Title: Plasmodium falciparum RTCB RNA-splicing ligase RtcB homolog

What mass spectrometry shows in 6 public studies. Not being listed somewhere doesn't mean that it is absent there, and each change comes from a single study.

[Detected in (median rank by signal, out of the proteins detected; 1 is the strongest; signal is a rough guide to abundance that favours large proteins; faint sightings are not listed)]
- ookinetes — #460 of 1400 (1 study)
- cultured cells — #1100 of 3800 (2 studies, 750 to 1400)
- gametocytes — #1000 of 3300 (2 studies, 590 to 1500)
- stage V gametocytes — #920 of 2300 (1 study)
- asexual blood stage (Plasmodium falciparum with Homo sapiens) — #1800 of 5900 (1 study)